Title: Os01g0788700 protein (Os01g0788700), Oryza sativa [Q0JIN2]

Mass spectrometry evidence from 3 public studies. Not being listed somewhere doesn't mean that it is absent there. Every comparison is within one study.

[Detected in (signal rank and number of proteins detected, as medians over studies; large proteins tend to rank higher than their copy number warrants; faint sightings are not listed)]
- leaf [no. 4000 of 9100 (2 studies, 2800 to 5200)]

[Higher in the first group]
- 150 mM NaCl (12 h) vs untreated, in leaves of two-week-old hydroponically grown rice plants: 2.5× (n=3)

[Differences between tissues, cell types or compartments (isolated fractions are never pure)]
- seed vs leaf, in Oryza sativa: 4.3× lower (n=3)